**Cricetulus griseus Eif5a2 (Eukaryotic translation initiation factor 5A)**

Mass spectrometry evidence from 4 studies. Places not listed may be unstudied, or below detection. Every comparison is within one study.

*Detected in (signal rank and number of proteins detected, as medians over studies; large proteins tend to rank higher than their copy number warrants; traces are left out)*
- CHO-K1 cells  rank 480 of 4400 (3 studies, 120 to 590)
- CHO-K1GS cells  rank 1300 of 4700 (1 study)

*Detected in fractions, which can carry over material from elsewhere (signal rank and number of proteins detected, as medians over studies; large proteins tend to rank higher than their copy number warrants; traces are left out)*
- CHO cells, culture medium  rank 160 of 1400 (1 study)